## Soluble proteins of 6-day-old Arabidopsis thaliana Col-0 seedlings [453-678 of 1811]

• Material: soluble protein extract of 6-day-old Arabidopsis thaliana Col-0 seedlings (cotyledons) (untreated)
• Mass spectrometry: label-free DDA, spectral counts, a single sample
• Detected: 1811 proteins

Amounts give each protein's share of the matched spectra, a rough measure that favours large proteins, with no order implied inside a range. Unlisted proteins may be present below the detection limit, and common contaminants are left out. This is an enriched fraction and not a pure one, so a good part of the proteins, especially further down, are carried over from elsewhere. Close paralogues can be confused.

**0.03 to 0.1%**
• 4-coumarate--CoA ligase-like 7 (4CLL7) [Q9M0X9] — usual location: peroxisome
• ABC transporter E family member 2 (ABCE2) [Q8LPJ4] — usual location: membrane
• Acetyl-coenzyme A carboxylase carboxyl transferase subunit beta, chloroplastic (accD) [P56765] — usual location: plastid and chloroplast
• 1-aminocyclopropane-1-carboxylate oxidase 4 (ACO4) [Q06588]
• Acyl-coenzyme A oxidase 4, peroxisomal (ACX4) [Q96329] — usual location: glyoxysome and peroxisome
• Aspartyl protease AED3 (AED3) [O04496] — usual location: secreted and extracellular space
• NADPH-dependent oxidoreductase 2-alkenal reductase (AER) [Q39172] — usual location: cytoplasm and nucleus
• Alanine--glyoxylate aminotransferase 2 homolog 1, mitochondrial (AGT2) [Q940M2] — usual location: mitochondrion
• Ankyrin repeat domain-containing protein 2A (AKR2A) [Q9SAR5] — usual location: cytoplasm and nucleus
• Delta-1-pyrroline-5-carboxylate dehydrogenase 12A1, mitochondrial (ALDH12A1) [Q8VZC3] — usual location: mitochondrion
• Succinate-semialdehyde dehydrogenase, mitochondrial (ALDH5F1) [Q9SAK4] — usual location: mitochondrion
• Thiol protease aleurain (ALEU) [Q8H166] — usual location: vacuole
• tryptophan synthase (AN1_LOCUS24011) [A0A654G6K9]
• Aspartic proteinase A1 (APA1) [O65390] — usual location: vacuole
• Aminopeptidase P1 (APP1) [F4JQH3] — usual location: cytoplasm and cell membrane
• Alpha-L-arabinofuranosidase 1 (ASD1) [Q9SG80] — usual location: secreted and extracellular space
• Amidophosphoribosyltransferase 2, chloroplastic (ASE2) [Q9STG9] — usual location: plastid and chloroplast
• Probable elongation factor 1-gamma 1 (At1g09640) [O04487]
• (thale cress) hypothetical protein (At1g21670) [A0A178WNC1]
• GDSL esterase/lipase At1g29670 (At1g29670) [Q9C7N4] — usual location: secreted
• Probable lactoylglutathione lyase, chloroplastic (At1g67280) [Q8W593] — usual location: plastid and chloroplast
• Probable phosphoglucomutase, cytoplasmic 2 (At1g70730) [Q9SGC1] — usual location: cytoplasm
• Phenylalanine--tRNA ligase beta subunit, cytoplasmic (At1g72550) [Q9SGE9] — usual location: cytoplasm and cytosol
• Isoflavone reductase homolog P3 (At1g75280) [P52577] — usual location: cytoplasm
• Pectinesterase, putative (At1g76160) [Q8L790]
• EP1-like glycoprotein 3 (At1g78850) [Q9ZVA4] — usual location: secreted and cell wall
• Elongation factor 1-delta 2 (At2g18110) [Q9SI20]
• (thale cress) hypothetical protein (At2g21250) [A0A178W1B1]
• Lysine--tRNA ligase, cytoplasmic (At3g11710) [Q9ZPI1] — usual location: cytoplasm and cytosol
• Nascent polypeptide-associated complex subunit alpha-like protein 1 (At3g12390) [Q9LHG9]
• Chaperonin CPN60-like 2, mitochondrial (At3g13860) [Q93ZM7] — usual location: mitochondrion
• Dienelactone hydrolase domain-containing protein (At3g23600) [A0A654FBX6]
• Alpha-mannosidase At3g26720 (At3g26720) [P94078]
• HSR201 like protein (At4g15390) [Q0WLD8]
• 16 kDa subunit of oxygen evolving system of photosystem II (At4g21280) [A0A178UY46]
• FAM10 family protein At4g22670 (At4g22670) [Q93YR3]
• Coatomer subunit delta (At5g05010) [Q93Y22] — usual location: cytoplasm and Golgi
• Argininosuccinate lyase, chloroplastic (At5g10920) [Q9LEU8] — usual location: plastid and chloroplast
• Probable alpha-mannosidase At5g13980 (At5g13980) [Q8LPJ3]
• At5g19440 (At5g19440) [Q29Q34]
• Eukaryotic translation initiation factor 3 subunit L (At5g25754) [F4JY76]
• Branched-chain-amino-acid aminotransferase-like protein 2 (At5g27410) [Q9ASR4]
• DUF3700 domain-containing protein (At5g43830) [A0A178U6D3]
• Large ribosomal subunit protein bL19cy (At5g47190) [Q8RXX5] — usual location: plastid and chloroplast
• Probable bifunctional methylthioribulose-1-phosphate dehydratase/enolase-phosphatase E1 (At5g53850) [Q9FN41]
• Pyruvate kinase (At5g63680) [Q0WN17]
• 2-oxoglutarate dehydrogenase, mitochondrial (AT9943_LOCUS23167) [A0A7G2FPY4]
• Protein-lysine N-methyltransferase AT9943_LOCUS4789 (AT9943_LOCUS4789) [A0A7G2E4J1]
• (thale cress) hypothetical protein (AT9943_LOCUS7852) [A0A7G2EEC1]
• (thale cress) hypothetical protein (AT9943_LOCUS9383) [A0A7G2EKA0]
• Peptidase A1 domain-containing protein (AXX17_At1g02460) [A0A178W8S3]
• protein-disulfide reductase (AXX17_At1g53450) [A0A178WMI9]
• (thale cress) hypothetical protein (AXX17_At1g69300) [A0A178WII2]
• Elongation factor P (EF-P) family protein (AXX17_At3g08310) [A0A178VHZ7]
• TBCC domain-containing protein 1 (AXX17_At3g52470) [A0A178VHF8]
• (thale cress) hypothetical protein (AXX17_At5g59620) [A0A178ULL0]
• Cyclase-associated protein 1 (CAP1) [O65902]
• Carbamoyl phosphate synthase small chain, chloroplastic (CARA) [Q9LVW7] — usual location: plastid and chloroplast
• Exportin-2 (CAS) [Q9ZPY7] — usual location: cytoplasm and nucleus
• CBBY-like protein (CBBY) [Q94K71] — usual location: plastid and chloroplast
• Caffeoyl-CoA O-methyltransferase 1 (CCOAOMT1) [O49499]
• Cystathionine gamma-synthase 1, chloroplastic (CGS1) [P55217] — usual location: plastid and chloroplast
• ATP-dependent Clp protease proteolytic subunit 5, chloroplastic (CLPP5) [Q9S834] — usual location: plastid and chloroplast
• ATP-dependent Clp protease proteolytic subunit 6, chloroplastic (CLPP6) [Q9SAA2] — usual location: plastid and chloroplast
• Dehydrin COR47 (COR47) [P31168]
• 31 kDa ribonucleoprotein, chloroplastic (CP31A) [Q04836] — usual location: plastid and chloroplast
• RNA-binding protein CP33, chloroplastic (CP33) [Q39061] — usual location: plastid and chloroplast
• Chaperonin 60 subunit beta 2, chloroplastic (CPN60B2) [Q9LJE4] — usual location: plastid and chloroplast
• Cysteine proteinase inhibitor 6 (CYS6) [Q8H0X6] — usual location: secreted
• Protease Do-like 2, chloroplastic (DEGP2) [O82261] — usual location: plastid and chloroplast
• Glutathione S-transferase DHAR3, chloroplastic (DHAR3) [Q8LE52] — usual location: plastid and chloroplast
• 3-dehydroquinate synthase, chloroplastic (DHQS) [Q8VYV7] — usual location: plastid and chloroplast
• Eukaryotic translation initiation factor isoform 4G-1 (EIF(ISO)4G1) [Q93ZT6]
• NAD(P)-binding Rossmann-fold superfamily protein (EMB2799) [Q8VZB1]
• Enolase 1, chloroplastic (ENO1) [Q9C9C4] — usual location: plastid and chloroplast
• 3-phosphoshikimate 1-carboxyvinyltransferase (EPSPS) [Q9FVP6]
• Eukaryotic translation initiation factor 3 subunit M (F14P3.15) [Q8W4A0]
• Fructose-bisphosphate aldolase 5, cytosolic (FBA5) [O65581] — usual location: cytoplasm and cytosol
• Ferritin-1, chloroplastic (FER1) [Q39101] — usual location: plastid and chloroplast
• Fasciclin-like arabinogalactan protein 1 (FLA1) [Q9FM65] — usual location: secreted and extracellular space
• Fasciclin-like arabinogalactan protein 8 (FLA8) [O22126] — usual location: cell membrane
• Superoxide dismutase [Fe] 1, chloroplastic (FSD1) [P21276] — usual location: cell membrane and plastid
• Glucose-6-phosphate 1-dehydrogenase 6, cytoplasmic (G6PD6) [Q9FJI5] — usual location: cytoplasm and cytosol
• Galactokinase (GAL1) [Q9SEE5]
• Glutamyl-tRNA(Gln) amidotransferase subunit A, chloroplastic/mitochondrial (GATA) [Q9LI77] — usual location: mitochondrion and plastid
• Glycerophosphodiester phosphodiesterase GDPDL4 (GDPDL4) [Q9FJ62] — usual location: cell membrane
• Glycine dehydrogenase (decarboxylating) 2, mitochondrial (GLDP2) [O80988] — usual location: mitochondrion
• Ferredoxin-dependent glutamate synthase 2, chloroplastic (GLU2) [Q9T0P4] — usual location: plastid and chloroplast
• Lactoylglutathione lyase GLX1 (GLX1) [O65398]
• Hydroxyacylglutathione hydrolase cytoplasmic (GLX2-2) [O24496] — usual location: cytoplasm
• 14-3-3-like protein GF14 omega (GRF2) [Q01525] — usual location: nucleus and cytoplasm
• 14-3-3-like protein GF14 nu (GRF7) [Q96300] — usual location: nucleus and cytoplasm
• Glutamate-1-semialdehyde 2,1-aminomutase 1, chloroplastic (GSA1) [P42799] — usual location: plastid and chloroplast
• Glutathione synthetase, chloroplastic (GSH2) [P46416] — usual location: plastid and chloroplast
• Probable 2-oxoacid dependent dioxygenase (GSL-OH) [Q9SKK4]
• Glutathione S-transferase L3 (GSTL3) [Q9LZ06] — usual location: cytoplasm and cytosol
• Glutathione S-transferase U5 (GSTU5) [P46421] — usual location: cytoplasm and cytosol
• 2-hydroxyacyl-CoA lyase (HACL) [Q9LF46]
• Hydroxymethylglutaryl-CoA synthase (HMGS) [P54873]
• Hsp70-Hsp90 organizing protein 1 (HOP1) [Q9LNB6] — usual location: cytoplasm and nucleus
• Hsp70-Hsp90 organizing protein 2 (HOP2) [Q5XEP2] — usual location: cytoplasm and nucleus
• Heat shock 70 kDa protein 15 (HSP70-15) [F4HQD4] — usual location: cytoplasm and nucleus
• Isocitrate dehydrogenase [NAD] catalytic subunit 5, mitochondrial (IDH5) [Q945K7] — usual location: mitochondrion
• Isopentenyl-diphosphate Delta-isomerase II, chloroplastic (IPP2) [Q42553] — usual location: plastid and chloroplast
• 4-hydroxy-3-methylbut-2-enyl diphosphate reductase, chloroplastic (ISPH) [Q94B35] — usual location: plastid and chloroplast
• Isovaleryl-CoA dehydrogenase, mitochondrial (IVD) [Q9SWG0] — usual location: mitochondrion
• Jacalin-related lectin 34 (JAL34) [O04310]
• Probable voltage-gated potassium channel subunit beta (KAB1) [O23016]
• 2-dehydro-3-deoxyphosphooctonate aldolase 1 (KDSA1) [Q9AV97] — usual location: cytoplasm
• Leucine aminopeptidase 2, chloroplastic (LAP2) [Q944P7] — usual location: plastid and chloroplast
• Ferredoxin--NADP reductase, leaf isozyme 2, chloroplastic (LFNR2) [Q8W493] — usual location: plastid and chloroplast
• Metal-dependent protein hydrolase (MJC20.7) [F4K000]
• MLP-like protein 423 (MLP423) [Q93VR4]
• MLP-like protein 43 (MLP43) [Q9SSK5]
• Malate synthase (MLS) [Q9LZC3] — usual location: glyoxysome
• 5-methyltetrahydropteroyltriglutamate--homocysteine methyltransferase 2 (MS2) [Q9SRV5] — usual location: cytoplasm and cytosol
• NAD-dependent malic enzyme 2, mitochondrial (NAD-ME2) [Q8L7K9] — usual location: mitochondrion
• Glycylpeptide N-tetradecanoyltransferase 1 (NMT1) [Q9LTR9] — usual location: cytoplasm
• Bifunctional dTDP-4-dehydrorhamnose 3,5-epimerase/dTDP-4-dehydrorhamnose reductase (NRS/ER) [Q9LQ04]
• Thioredoxin reductase 2 (NTR2) [Q39242] — usual location: cytoplasm and mitochondrion
• NADPH-dependent thioredoxin reductase 3 (NTRC) [O22229] — usual location: plastid and chloroplast
• Oil body-associated protein 1A (OBAP1A) [Q9ZVY7] — usual location: lipid droplet
• Oil body-associated protein 2A (OBAP2A) [Q941A4]
• Organellar oligopeptidase A, chloroplastic/mitochondrial (OOP) [Q94AM1] — usual location: mitochondrion and plastid
• Isoleucine--tRNA ligase, chloroplastic/mitochondrial (OVA2) [Q8RXK8] — usual location: plastid and chloroplast
• Co-chaperone protein p23-1 (P23-1) [Q8L7U4] — usual location: cytoplasm and nucleus
• Delta-1-pyrroline-5-carboxylate synthase A (P5CSA) [P54887]
• Proteasome subunit alpha type-6-A (PAA1) [O81146] — usual location: cytoplasm and nucleus
• Proteasome subunit alpha type-2-A (PAB1) [O23708] — usual location: cytoplasm and nucleus
• Polyadenylate-binding protein 2 (PAB2) [P42731] — usual location: cytoplasm and nucleus
• Polyadenylate-binding protein 4 (PAB4) [O22173] — usual location: cytoplasm and nucleus
• Proteasome subunit alpha type-4-A (PAC1) [O81148] — usual location: cytoplasm and nucleus
• Proteasome subunit alpha type-5-A (PAE1) [O81149] — usual location: cytoplasm and nucleus
• Proteasome subunit alpha type-1-A (PAF1) [P34066] — usual location: cytoplasm and nucleus
• Phenylalanine ammonia-lyase 1 (PAL1) [P35510] — usual location: cytoplasm
• Bifunctional purple acid phosphatase 26 (PAP26) [Q949Y3] — usual location: vacuole
• Proteasome subunit beta type-6 (PBA1) [Q8LD27] — usual location: cytoplasm and nucleus
• Proteasome subunit beta type-5-A (PBE1) [O23717] — usual location: cytoplasm and nucleus
• Proteasome subunit beta type-1 (PBF1) [P42742] — usual location: cytoplasm and nucleus
• Pyruvate dehydrogenase E1 component subunit beta-1, mitochondrial (PDH2) [Q38799] — usual location: mitochondrion
• Protein disulfide isomerase-like 1-2 (PDIL1-2) [Q9SRG3] — usual location: endoplasmic reticulum
• 6-phosphogluconate dehydrogenase, decarboxylating 1, chloroplastic (PGD1) [Q9SH69] — usual location: plastid and chloroplast
• Alpha-glucan phosphorylase 2, cytosolic (PHS2) [Q9SD76] — usual location: cytoplasm
• Phosphomannomutase (PMM) [O80840] — usual location: cytoplasm
• Polyribonucleotide nucleotidyltransferase 1, chloroplastic (PNP1) [Q8GZQ3] — usual location: plastid and chloroplast
• Serine/threonine-protein phosphatase PP2A-4 catalytic subunit (PP2A4) [P48578] — usual location: cytoplasm
• PsbP-like protein 1, chloroplastic (PPL1) [P82538] — usual location: plastid and chloroplast
• Profilin-1 (PRF1) [Q42449] — usual location: cytoplasm and cytoskeleton
• Ribose-phosphate pyrophosphokinase 4 (PRS4) [Q680A5]
• Peroxiredoxin-2B (PRXIIB) [Q9XEX2] — usual location: cytoplasm
• Oxygen-evolving enhancer protein 3-2, chloroplastic (PSBQ2) [Q41932] — usual location: plastid and chloroplast
• Aspartate carbamoyltransferase, chloroplastic (PYRB) [P49077] — usual location: plastid and chloroplast
• Putative serine protease-like protein (Q8RWB6)
• Small ribosomal subunit protein RACK1y (RACK1B) [Q9C4Z6]
• GTP-binding nuclear protein Ran-1 (RAN1) [P41916] — usual location: nucleus
• Glycine-rich RNA-binding protein 7 (RBG7) [Q03250] — usual location: cytoplasm and nucleus
• Protein REDUCED CHLOROPLAST COVERAGE 2 (REC2) [F4JKH6] — usual location: nucleus and cytoplasm
• DEAD-box ATP-dependent RNA helicase 3, chloroplastic (RH3) [Q8L7S8] — usual location: plastid and chloroplast
• DEAD-box ATP-dependent RNA helicase 56 (RH56) [Q9LFN6] — usual location: nucleus
• Reactive Intermediate Deaminase A, chloroplastic (RIDA) [Q94JQ4] — usual location: plastid and chloroplast
• Ribulose-5-phosphate-3-epimerase, chloroplastic (RPE) [Q9SAU2] — usual location: plastid and chloroplast
• Large ribosomal subunit protein uL1y (RPL10AB) [P59230]
• Large ribosomal subunit protein uL11c (RPL11) [Q9MAP3] — usual location: plastid and chloroplast
• Large ribosomal subunit protein uL5z (RPL11A) [P42795] — usual location: nucleus and cytoplasm
• Large ribosomal subunit protein uL13c (RPL13) [Q9SYL9] — usual location: plastid and chloroplast
• Large ribosomal subunit protein eL14y (RPL14B) [Q9T043]
• Large ribosomal subunit protein uL22y (RPL17B) [P51413]
• Large ribosomal subunit protein uL18c (RPL18) [Q9SX68] — usual location: plastid and chloroplast
• Large ribosomal subunit protein eL20y (RPL18AB) [P51418]
• Large ribosomal subunit protein eL21x/eL21w (RPL21E) [Q9FDZ9]
• Large ribosomal subunit protein uL23cz/uL23cy (rpl23-A) [P61845] — usual location: plastid and chloroplast
• Large ribosomal subunit protein uL14x/uL14z/uL14y (RPL23A) [P49690]
• Large ribosomal subunit protein uL23z (RPL23AA) [Q8LD46]
• Large ribosomal subunit protein eL24y (RPL24B) [P38666] — usual location: cytoplasm and nucleus
• Large ribosomal subunit protein eL30y (RPL30B) [Q8VZ19]
• Large ribosomal subunit protein eL32z (RPL32A) [P49211]
• Large ribosomal subunit protein uL4c (RPL4) [O50061] — usual location: plastid and chloroplast
• Large ribosomal subunit protein uL30y (RPL7B) [P60040]
• 26S proteasome non-ATPase regulatory subunit 8 homolog A (RPN12A) [Q9SGW3]
• 26S proteasome non-ATPase regulatory subunit 12 homolog A (RPN5A) [Q9FIB6] — usual location: cytoplasm and nucleus
• 26S proteasome non-ATPase regulatory subunit 7 homolog A (RPN8A) [O24412]
• Small ribosomal subunit protein eS10x (RPS10C) [Q9LTF2] — usual location: cytoplasm
• Small ribosomal subunit protein eS12z (RPS12A) [Q9S9P1]
• Small ribosomal subunit protein uS13c (RPS13) [P42732] — usual location: plastid and chloroplast
• Small ribosomal subunit protein uS15z (RPS13A) [P59223]
• Small ribosomal subunit protein uS11y (RPS14B) [Q9CAX6] — usual location: cytoplasm
• Small ribosomal subunit protein eS17y (RPS17B) [Q9SJ36]
• Small ribosomal subunit protein uS13z/uS13y/uS13x (RPS18A) [P34788] — usual location: cytoplasm
• Small ribosomal subunit protein eS19z (RPS19A) [Q9SGA6]
• Small ribosomal subunit protein uS10z/uS10x (RPS20A) [P49200]
• Ribosome-recycling factor, chloroplastic (RRF) [Q9M1X0] — usual location: plastid and chloroplast
• S-adenosylmethionine synthase 2 (SAM2) [P17562] — usual location: cytoplasm
• 1,4-alpha-glucan-branching enzyme 2-1, chloroplastic/amyloplastic (SBE2.1) [O23647] — usual location: plastid and chloroplast
• Protein transport protein SEC23 F (SEC23F) [Q8VXX0] — usual location: cytoplasmic vesicle and copii-coated vesicle membrane
• Cytosolic sulfotransferase 16 (SOT16) [Q9C9D0] — usual location: cytoplasm
• Sulfite oxidase (SOX) [Q9S850] — usual location: peroxisome
• Probable sucrose-phosphatase 2 (SPP2) [Q9SJ66]
• Starch synthase 1, chloroplastic/amyloplastic (SS1) [Q9FNF2] — usual location: plastid and chloroplast
• S-alkyl-thiohydroximate lyase SUR1 (SUR1) [Q9SIV0]
• Translationally-controlled tumor protein 1 (TCTP1) [P31265] — usual location: cytoplasm and cytosol
• Thiamine thiazole synthase, chloroplastic (THI1) [Q38814] — usual location: plastid and chloroplast
• Eukaryotic translation initiation factor 3 subunit B (TIF3B1) [Q9C5Z1] — usual location: cytoplasm
• Eukaryotic translation initiation factor 3 subunit C (TIF3C1) [O49160] — usual location: cytoplasm
• Eukaryotic translation initiation factor 3 subunit F (TIF3F1) [O04202] — usual location: cytoplasm
• Eukaryotic translation initiation factor 3 subunit H (TIF3H1) [Q9C5Z2] — usual location: cytoplasm
• Eukaryotic translation initiation factor 3 subunit I (TIF3I1) [Q38884] — usual location: cytoplasm
• Thylakoid lumenal 29 kDa protein, chloroplastic (TL29) [P82281] — usual location: plastid and chloroplast
• Protein TOPLESS (TPL) [Q94AI7] — usual location: nucleus
• Transportin-1 (TRN1) [Q8H0U4] — usual location: cytoplasm and nucleus
• Tryptophan synthase alpha chain, chloroplastic (TSA1) [Q42529] — usual location: plastid and chloroplast
• Tryptophan synthase beta chain 1, chloroplastic (TSB1) [P14671] — usual location: plastid and chloroplast
• Tubulin beta-3 chain (TUBB3) [Q9ASR0] — usual location: cytoplasm and cytoskeleton
• Tubulin beta-6 chain (TUBB6) [P29514] — usual location: cytoplasm and cytoskeleton
• UDP-glucose 6-dehydrogenase 4 (UGD4) [Q9FM01]
• UTP--glucose-1-phosphate uridylyltransferase 1 (UGP1) [P57751] — usual location: cytoplasm
• UDP-glycosyltransferase 74D1 (UGT74D1) [Q9SKC5]
• Flavonol-3-O-rhamnosyltransferase (UGT78D1) [Q9S9P6]
• Flavonol 7-O-rhamnosyltransferase (UGT89C1) [Q9LNE6]
• UMP-CMP kinase 3 (UMK3) [O04905] — usual location: cytoplasm and nucleus
• Stress-response A/B barrel domain-containing protein UP3 (UP3) [Q9SIP1] — usual location: peroxisome
• E3 ubiquitin-protein ligase UPL2 (UPL2) [Q8H0T4]
• Uracil phosphoribosyltransferase, chloroplastic (UPP) [Q9M336] — usual location: plastid and chloroplast
• Ultraviolet-B receptor UVR8 (UVR8) [Q9FN03] — usual location: nucleus and cytoplasm
• V-type proton ATPase subunit C (VHA-C) [Q9SDS7] — usual location: vacuole
• V-type proton ATPase subunit E1 (VHA-E1) [Q39258] — usual location: vacuole
• Protein EXPORTIN 1A (XPO1) [Q9SMV6] — usual location: nucleus and nuclear pore complex